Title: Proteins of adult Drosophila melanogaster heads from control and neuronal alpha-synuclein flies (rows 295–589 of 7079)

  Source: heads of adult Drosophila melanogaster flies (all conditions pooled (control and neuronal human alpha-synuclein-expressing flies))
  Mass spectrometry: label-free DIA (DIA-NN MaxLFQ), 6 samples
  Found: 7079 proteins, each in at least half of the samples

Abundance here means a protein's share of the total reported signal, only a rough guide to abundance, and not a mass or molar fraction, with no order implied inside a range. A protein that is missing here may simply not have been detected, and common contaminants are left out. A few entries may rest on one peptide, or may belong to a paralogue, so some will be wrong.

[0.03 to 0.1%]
Symbol,Description
Acat1,"Acetyl-CoA acetyltransferase 1, isoform A"
ACC,Acetyl-CoA carboxylase
AcCoAS,Acetyl-coenzyme A synthetase
Acsl,"Acyl-CoA synthetase long-chain, isoform J"
ACSL1,Long-chain-fatty-acid--CoA ligase
Adk2,Adenosine kinase
AGBE,"1,4-alpha-glucan branching enzyme"
Ahcy,Adenosylhomocysteinase
Ak1,Adenylate kinase 1
Ak2,Adenylate kinase 2
Aldh-III,"Aldehyde dehydrogenase type III, isoform Q"
Aldh7A1,Aldehyde dehydrogenase (NAD(+))
alpha-Est7,Carboxylic ester hydrolase
alphaSnap,Alpha-soluble NSF attachment protein
Ank2,"Ankyrin 2, isoform U"
antdh,Antdh
AOX3,"Aldehyde oxidase 3, isoform A"
AP-1-2beta,AP complex subunit beta
AP-2alpha,AP-2 complex subunit alpha
AP-2sigma,AP complex subunit sigma
Apt1,palmitoyl-protein hydrolase
Ar4,LD24696p
Ar5,LD24679p
Aralar,"Electrogenic aspartate/glutamate antiporter Aralar, mitochondrial"
Arf4,ADP ribosylation factor 4
Argl,"Argininosuccinate lyase, isoform B"
Arl8,ADP-ribosylation factor-like protein 8
atilla,Protein quiver
B52,Serine-arginine protein 55
Bacc,Bacchus
bdl,Protein borderless
ben,Ubiquitin-conjugating enzyme E2 N
BEST:GH10831,RH54371p
BEST:GH11240,5-aminoimidazole-4-carboxamide ribonucleotide formyltransferase
BEST:GH22856,4-alpha-glucanotransferase
beta-Spec,Spectrin beta chain
betaTub97EF,Tubulin beta chain
bt,"Bent, isoform F"
Calr,Calreticulin
Cam,Calmodulin
CaMKII,Calcium/calmodulin-dependent protein kinase type II alpha chain
CanA-14F,Serine/threonine-protein phosphatase 2B catalytic subunit 3
capt,Adenylyl cyclase-associated protein
CD98hc,"CD98 heavy chain, isoform G"
CG17896,"Probable methylmalonate-semialdehyde/malonate-semialdehyde dehydrogenase [acylating], mitochondrial"
CG4588,Uncharacterized protein
CG7611,WD repeat-containing protein 26 homolog
CG7738,GEO08372p1
Chc,Clathrin heavy chain
Chd64,Transgelin
Cmpk,UMP-CMP kinase
CNBP,CCHC-type zinc finger nucleic acid binding protein
Cndp2,"Carnosine dipeptidase 2, isoform A"
colt,Congested-like trachea protein
cora,Protein 4.1 homolog
COX7A,"Cytochrome c oxidase subunit 7A, mitochondrial"
Cpr49Ag,Cuticular protein 49Ag
Cpr62Bc,"Cuticular protein 62Bc, isoform A"
Cpr65Au,"Cuticular protein 65Au, isoform A"
CRMP,Collapsin response mediator protein
Csp,DnaJ homolog subfamily C member 5 homolog
ctp,"Dynein light chain 1, cytoplasmic"
CtsL1,Cathepsin L1
Cyp28d1,Probable cytochrome P450 28d1
Cyp313a1,Probable cytochrome P450 313a1
Cyp6d5,Probable cytochrome P450 6d5
Cyt-b5-r,Cytochrome b5-related protein
D2hgdh,"D-2-hydroxyglutarate dehydrogenase, mitochondrial"
Dap160,"Dynamin associated protein 160, isoform D"
Dhpr,Dihydropteridine reductase
dj-1beta,Protein dj-1beta
Dmel\CG10237,LD41874p
Dmel\CG18547,IP11040p
Dmel\CG1907,Mitochondrial 2-oxoglutarate/malate carrier protein
Dmel\CG2852,Peptidyl-prolyl cis-trans isomerase
Dmel\CG3566,Cytochrome b5
Dmel\CG3609,"Trans-1,2-dihydrobenzene-1,2-diol dehydrogenase"
Dmel\CG4041,LD42868p
Dmel\CG44195,Uncharacterized protein
Dmel\CG4598,"Enoyl-CoA delta isomerase 1, mitochondrial"
Dmel\CG5355,Prolyl endopeptidase
Dmel\CG5973,HL01515p
Dmel\CG6330,GH09623p
Dmel\CG7322,RH57257p
Dmel\CG7675,"Uncharacterized protein, isoform B"
Dmel\CG7781,Protein quiver
Dmel\CG7900,Amidase domain-containing protein
Dmel\CG9150,Uncharacterized protein
Dmel\CG9391,Inositol-1-monophosphatase
Dmel\CG9394,RH02475p
Dmel\CG9497,"Uncharacterized protein, isoform A"
Dmel\CG9512,GH11762p
Droj2,"DnaJ-like-2, isoform A"
eEF1delta,Probable elongation factor 1-delta
eEF1gamma,Elongation factor 1-gamma
EG:BACR7A4.14,EG:BACR7A4.14 protein
Eps-15,"Epidermal growth factor receptor pathway substrate clone 15, isoform A"
Est-6,Esterase-6
Etf-QO,Electron transfer flavoprotein-ubiquinone oxidoreductase
euc,"Eucalyptus, isoform B"
eys,Protein eyes shut
Faa,Fumarylacetoacetase
Fatp1,"Fatty acid transport protein 1, isoform F"
fau,Protein anoxia up-regulated
fbp,Fructose-bisphosphatase
Fer1HCH,Ferritin
Fkbp14,Peptidylprolyl isomerase
Flo1,Flotillin-1
flr,Actin-interacting protein 1
FOHSDR,RH03309p
Fundc1,RE45833p
futsch,Microtubule-associated protein futsch
Gale,UDP-glucose 4-epimerase
Galk,GH11113p
GC1,"Glutamate carrier 1, isoform A"
Gip,Putative hydroxypyruvate isomerase
GlnRS,Probable glutamine--tRNA ligase
glo,AT27789p
Glys,Glycogen [starch] synthase
grsm,"Granny smith, isoform F"
GS,"Uncharacterized protein, isoform F"
GstE12,"Glutathione S transferase E12, isoform A"
Hel25E,ATP-dependent RNA helicase WM6
Hex-C,Phosphotransferase
Hibadh,"3-hydroxyisobutyrate dehydrogenase, mitochondrial"
HIP/HIP-R,Hsc70-interacting protein 1
His3.3A/His3.3B,Histone H3.3A
hoe1,FI04465p
homer,"Homer, isoform E"
Hrb27C,Heterogeneous nuclear ribonucleoprotein 27C
Hsc70Cb,"Hsc70Cb, isoform G"
Hsdl2,Hydroxysteroid dehydrogenase-like protein 2
Hsp23,Heat shock protein 23
HspB8,RE23625p
hts,Protein hu-li tai shao
Idgf4,Chitinase-like protein Idgf4
Idgf6,Imaginal disk growth factor 6
Inos,Inositol-3-phosphate synthase
Irp-1B,Citrate hydro-lyase
jef,"Jet fuel, isoform A"
Jhbp13,GH20621p
Jheh1,Epoxide hydrolase
ksr,AT08303p
Lam,Lamin Dm0
lap,Phosphatidylinositol-binding clathrin assembly protein LAP
lost,LD30155p
mAChR-A,Muscarinic acetylcholine receptor DM1
Mecr,"Enoyl-[acyl-carrier-protein] reductase, mitochondrial"
mEFTu1,Elongation factor Tu
Mic26-27,MICOS complex subunit
Mitofilin,MICOS complex subunit Mic60
Moe,Moesin/ezrin/radixin homolog 1
mt:CoI,Cytochrome c oxidase subunit 1
Mtch,LD43650p
Nacalpha,Nascent polypeptide-associated complex subunit alpha
Nap1,LD21576p
ND-13B,NADH dehydrogenase (Ubiquinone) 13 kDa B subunit
ND-19,NADH dehydrogenase [ubiquinone] 1 alpha subcomplex subunit 8
ND-23,NADH dehydrogenase (ubiquinone) 23 kDa subunit
ND-30,"NADH dehydrogenase [ubiquinone] iron-sulfur protein 3, mitochondrial"
ND-39,"NADH dehydrogenase (Ubiquinone) 39 kDa subunit, isoform A"
ND-ASHI,"NADH dehydrogenase [ubiquinone] 1 beta subcomplex subunit 8, mitochondrial"
ND-B12,Complex I-B12
ND-B14,Complex I-B14
ND-B14.5B,NADH dehydrogenase [ubiquinone] 1 subunit C2
ND-B14.7,Complex I-B14.7
ND-B15,Complex I-B15
ND-B17.2,NADH dehydrogenase [ubiquinone] 1 alpha subcomplex subunit 12
ND-B22,NADH dehydrogenase [ubiquinone] 1 beta subcomplex subunit 9
ND-PDSW,NADH dehydrogenase [ubiquinone] 1 beta subcomplex subunit 10
nebu,HL01062p
Nipsnap,Protein NipSnap
Npc2a,NPC intracellular cholesterol transporter 2 homolog a
Nrg,Neuroglian
nwk,Protein nervous wreck
Obp99b,General odorant-binding protein 99b
Obp99c,GEO07291p1
ogre,Innexin inx1
P32,CG6459 protein
P5cr-2,Pyrroline-5-carboxylate reductase
Past1,AT21416p
Pdxk,Pyridoxal kinase
Pfk,ATP-dependent 6-phosphofructokinase
Pgd,"6-phosphogluconate dehydrogenase, decarboxylating"
Pis,CDP-diacylglycerol--inositol 3-phosphatidyltransferase
Pka-C1,cAMP-dependent protein kinase catalytic subunit 1
pkm,CHK domain-containing protein
PMCA,Calcium-transporting ATPase
Pp2A-29B,Serine/threonine-protein phosphatase PP2A 65 kDa regulatory subunit
ppl,"Glycine cleavage system H protein, mitochondrial"
PPO2,Phenoloxidase 2
Prat,Amidophosphoribosyltransferase
Prat2,Amidophosphoribosyltransferase
Prosalpha1,Proteasome subunit alpha type-6
Prosalpha3,Proteasome subunit alpha type-4
Prosalpha6,Proteasome subunit alpha type-1
Prosalpha7,Proteasome subunit alpha type-3
Prps,Ribose-phosphate diphosphokinase
Prx2540-2,Peroxiredoxin 2540-2
Prx3,"Thioredoxin-dependent peroxide reductase, mitochondrial"
ps,RNA-binding protein Pasilla
Psat,Phosphoserine aminotransferase
pug,"C-1-tetrahydrofolate synthase, cytoplasmic"
Rab11,Rab11
Rab3,Ras-related protein Rab-3
Rab32,"Rab32, isoform B"
RabX4,Ras-related protein Rab-1
Rac1,Ras-related protein Rac1
Rap1,Ras-related protein Rap1
rdhB,GH05294p
ReepB,Receptor expression-enhancing protein
Rh3,Opsin Rh3
RH61753p,MICOS complex subunit MIC10
ringer,Tubulin polymerization-promoting protein homolog
RpL10,Large ribosomal subunit protein uL16
RpL10Ab,Large ribosomal subunit protein uL1
RpL11,Large ribosomal subunit protein uL5
RpL13A,Large ribosomal subunit protein uL13
RpL15,Large ribosomal subunit protein eL15
RpL17,Large ribosomal subunit protein uL22
RpL18A,Large ribosomal subunit protein eL20
RpL19,Large ribosomal subunit protein eL19
RpL21,60S ribosomal protein L21
RpL24,Large ribosomal subunit protein eL24
RpL26,GEO07453p1
RpL27,60S ribosomal protein L27
RpL28,Large ribosomal subunit protein eL28
RpL3,Large ribosomal subunit protein uL3
RpL30,60S ribosomal protein L30
RpL31,Large ribosomal subunit protein eL31
RpL32,Large ribosomal subunit protein eL32
RpL34a,60S ribosomal protein L34
RpL35A,60S ribosomal protein L35a
RpL36,Large ribosomal subunit protein eL36
RpL38,Large ribosomal subunit protein eL38
RpL6,60S ribosomal protein L6
RpL7,Large ribosomal subunit protein uL30
RpL8,Large ribosomal subunit protein uL2
RpL9,Large ribosomal subunit protein uL6
RpLP0,Large ribosomal subunit protein uL10
RpS10b,Small ribosomal subunit protein eS10B
RpS15,40S ribosomal protein S15
RpS16,Small ribosomal subunit protein uS9
RpS17,Small ribosomal subunit protein eS17
RpS19a,Small ribosomal subunit protein eS19A
RpS23,Small ribosomal subunit protein uS12
RpS25,Small ribosomal subunit protein eS25
RpS26,Small ribosomal subunit protein eS26
RpS27,40S ribosomal protein S27
RpS28b,Small ribosomal subunit protein eS28
RpS30,40S ribosomal protein S30
RpS4,Small ribosomal subunit protein eS4
RpS5a,Small ribosomal subunit protein uS7A
RpS7,Small ribosomal subunit protein eS7
RpS8,Small ribosomal subunit protein eS8
Sar1,small monomeric GTPase
Sccpdh2,RH49330p
Scp2,Calcium-binding protein
ScpX,Acetyl-CoA C-myristoyltransferase
SdhC,"Succinate dehydrogenase cytochrome b560 subunit, mitochondrial"
se,Pyrimidodiazepine synthase
SH3PX1,Sorting nexin
slf,HL04814p
SP1029,Aminopeptidase
sqd,RNA-binding protein squid
Srlp,LP03547p
Ssadh,Succinate-semialdehyde dehydrogenase
SsRbeta,Translocon-associated protein subunit beta
sta,Small ribosomal subunit protein uS2
stnB,Protein stoned-B
Syn,Synapsin
Syx1A,Syntaxin-1A
t,Beta-alanyl-dopamine/carcinine hydrolase
Tep4,"Thioester-containing protein 4, isoform C"
TER94,Transitional endoplasmic reticulum ATPase TER94
tmn,RE20510p
Toll-7,Toll-like receptor 7
Trap1,"Heat shock protein 75 kDa, mitochondrial"
trol,"Terribly reduced optic lobes, isoform AT"
Tsp5D,Tetraspanin
Ttc7,"Tetratricopeptide repeat domain 7, isoform A"
Ttd14,TRPL translocation defect protein 14
Uba1,Ubiquitin-activating enzyme E1
Ugt49B1,UDP-glucuronosyltransferase
UQCR-14,Cytochrome b-c1 complex subunit 7
UQCR-6.4,GEO11443p1
VAChT,Vesicular acetylcholine transporter
Vap33,LD30122p
veli,Protein lin-7 homolog
Vha36-1,V-type proton ATPase subunit D 1
Vha44,V-type proton ATPase subunit C
VhaAC39-1,V-type proton ATPase subunit d 1
VhaSFD,V-type proton ATPase subunit H
vir-1,FI07211p
Zasp52,PDZ and LIM domain protein Zasp